## 5-Methylcytidine

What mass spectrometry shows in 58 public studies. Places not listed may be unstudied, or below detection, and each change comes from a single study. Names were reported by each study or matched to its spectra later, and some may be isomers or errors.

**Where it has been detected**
  blood serum (Mus musculus): 7 studies
  feces (Homo sapiens): 4 studies
  blood plasma (Mus musculus): 4 studies
  feces (Mus musculus): 4 studies
  cecal contents (Mus musculus): 3 studies
  hippocampus (Rattus norvegicus): 2 studies
  right ventricle (Rattus norvegicus): 2 studies
  blood plasma (Rattus norvegicus): 2 studies
  skeletal muscle (Bos taurus): 1 study
  MDCK cells (Canis lupus familiaris): 1 study
  head (Drosophila melanogaster): 1 study
  cultured cells (Eggerthella lenta): 1 study
  cultured cells (Fusobacterium nucleatum): 1 study
  liver (Homo sapiens): 1 study
  blood plasma (Homo sapiens): 1 study
  jejunum lumen (Homo sapiens): 1 study
  xenograft tumor (Homo sapiens with Mus musculus): 1 study
  blood serum (Homo sapiens): 1 study
  cerebrospinal fluid (Homo sapiens): 1 study
  HEK293 cells (Homo sapiens): 1 study
  saliva (Homo sapiens): 1 study
  vitreous humor (Homo sapiens): 1 study
  IMR-90 cells (Homo sapiens): 1 study
  HEK293T cells (Homo sapiens): 1 study
  lymphoblastoid cell lines (Homo sapiens): 1 study
  heart (Mus musculus): 1 study
  liver (Mus musculus): 1 study
  blood plasma (Mus musculus with Plasmodium chabaudi): 1 study
  cecum (Mus musculus with Escherichia coli): 1 study
  Fh1fl/fl cells (Mus musculus): 1 study
  Fh1-/- cells (Mus musculus): 1 study
  spleen B cells (Mus musculus): 1 study
  cecal contents (Mus musculus with Eggerthella lenta): 1 study
  large intestine contents (Mus musculus): 1 study
  large intestine contents (Mus musculus with Eggerthella lenta): 1 study
  small intestine contents (Mus musculus): 1 study
  small intestine contents (Mus musculus with Eggerthella lenta): 1 study
  cultured kidney cells (Mus musculus): 1 study
  colon mucosa (Mus musculus): 1 study
  cerebral cortex (Mus musculus): 1 study
  CD4+ T cells (Mus musculus): 1 study
  portal vein plasma (Mus musculus): 1 study
  leaf (Oryza sativa): 1 study
  cortex (Rattus norvegicus): 1 study
  hypothalamus (Rattus norvegicus): 1 study
  gastrocnemius muscle (Rattus norvegicus): 1 study
  skeletal muscle (vastus lateralis) (Rattus norvegicus): 1 study
  heart (Rattus norvegicus): 1 study
  kidney (Rattus norvegicus): 1 study
  adrenal gland (Rattus norvegicus): 1 study
  colon (Rattus norvegicus): 1 study
  spleen (Rattus norvegicus): 1 study
  ovary (Rattus norvegicus): 1 study
  lung (Rattus norvegicus): 1 study
  small intestine (Rattus norvegicus): 1 study
  liver (Rattus norvegicus): 1 study
  brown adipose tissue (Rattus norvegicus): 1 study
  white adipose tissue (Rattus norvegicus): 1 study
  vena cava (Rattus norvegicus): 1 study
  edible part (Solanum lycopersicum): 1 study
  cultured cells (Thermococcus kodakarensis): 1 study
  cultured cells (Thermococcus sp. AM4): 1 study
  tadpole (Xenopus tropicalis): 1 study
  whole tadpole (Xenopus tropicalis): 1 study
  feces (microbial community with Homo sapiens): 1 study
  small intestine lumen (microbial community with Homo sapiens): 1 study
  stool (microbial community with Homo sapiens): 1 study

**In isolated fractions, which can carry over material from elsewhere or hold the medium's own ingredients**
  cultured cells, culture medium (Eggerthella lenta): 1 study
  cultured cells, mRNA-enriched RNA (Thermococcus sp. AM4): 1 study
  cultured cells, culture medium (Veillonella parvula): 1 study
  reactor water, culture medium (microbial community): 1 study

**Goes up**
  human A549 lung adenocarcinoma cells | amlodipine vs DMSO vehicle | 1.8-fold (n=12)
  blood plasma of pregnant women | gestational diabetes vs healthy pregnancy | 1.6-fold (n=20)
  serum of adult male C57BL/6J mice | offspring high-fat diet vs control diet, mothers on control diet | 1.6-fold (n=7)
  cecal contents of male 129S1 mice fed a high-fat diet vs cecal contents of male C57BL/6J mice fed a high-fat diet | 129S1 vs C57BL/6J | 2.5-fold (n=6)
  feces of infants and young children | age 2 months vs birth | 1.9-fold (n=40)
  feces of infants and young children | age 6 months vs birth | 1.7-fold (n=40)
  feces of infants and young children | age 24 months vs birth | 2-fold (n=40)
  feces of female C57BL/6J mice bearing subcutaneous tumors | grain-based chow vs low-fiber purified diet, both with anti-PD-1 | 7.9-fold (n=6)
  mouse Fh1-/- kidney-derived cell clones CL1 and CL19 vs mouse Fh1fl/fl kidney-derived cells | Fh1 knockout vs Fh1fl/fl, both with non-targeting siRNA | 1.6-fold (n=5)
  leaves of soil-grown Arabidopsis thaliana Col-0 plants, 4 weeks old | nit1 knockout vs wild type | 1.8-fold (n=6)
  liver of adult male C57BL/6 mice | AC261066 vs vehicle, both on a high-fat diet | 5.3-fold (n=4)
  liver of mice | acute 5% CCl4 vs olive oil control | 2.3-fold (n=6)

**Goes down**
  serum of adult mice | chronic 1% CCl4 vs olive oil control | 1.6-fold (n=6)
  serum of adult mice | chronic 5% CCl4 vs olive oil control | 1.9-fold (n=6)
  serum of adult mice | chronic 10% CCl4 vs olive oil control | 1.6-fold (n=6)
  serum of adult mice | acute 5% CCl4 (single dose) vs olive oil control | 2.3-fold (n=6)
  serum of male C57BL/6 STAM-model mice at 7 weeks of age | STZ plus high-fat diet (STAM) vs control at 7 weeks of age | 3-fold (n=5)
  serum of male C57BL/6 STAM-model mice at 10 weeks of age | STZ plus high-fat diet (STAM) vs control at 10 weeks of age | 1.6-fold (n=5)
  in vitro differentiated CD4+ T cells from wild-type C57BL/6 mice | Th17 conditions vs no added cytokines, wild type | 2.7-fold (n=3)
  feces of mice | acute 5% CCl4 (single dose) vs olive oil control | 2-fold (n=6)
  human feces | colorectal cancer vs healthy controls | 3.1-fold (n=30)
  feces of female C57BL/6J mice bearing subcutaneous tumors | high-cellulose purified diet vs low-fiber purified diet, both with anti-PD-1 | 2.9-fold (n=6)
  feces of female C57BL/6J mice bearing subcutaneous tumors | high-cellulose purified diet with 1.9% inulin vs low-fiber purified diet, both with anti-PD-1 | 2.9-fold (n=6)
  feces of female C57BL/6J mice bearing subcutaneous tumors | high-cellulose purified diet with 8% inulin vs low-fiber purified diet, both with anti-PD-1 | 3.6-fold (n=6)
  feces of adult male C57BL/6 mice | Altered Schaedler flora colonization vs germ-free | 6-fold (n=6)
  feces of adult male C57BL/6 mice | specific pathogen free microbiota vs germ-free | 5.1-fold (n=6)
  liver of adult male C57BL/6 mice | high-fat diet vs chow diet | 7.3-fold (n=4)
  liver of mice | chronic 1% CCl4 vs olive oil control | 2.2-fold (n=6)
  canine MDCK kidney cells | Exoc5 knockdown vs control | 1.7-fold (n=6)

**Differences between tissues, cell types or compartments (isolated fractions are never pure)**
  Mus musculus | portal vein vs cardiac plasma, C57BL/6J mice | 1.8-fold lower (n=6)
  Mus musculus | portal vein vs cardiac plasma, 129S1 mice | 1.7-fold lower (n=6)
  Mus musculus | portal vein vs cardiac plasma, 129S6 mice | 1.8-fold lower (n=6)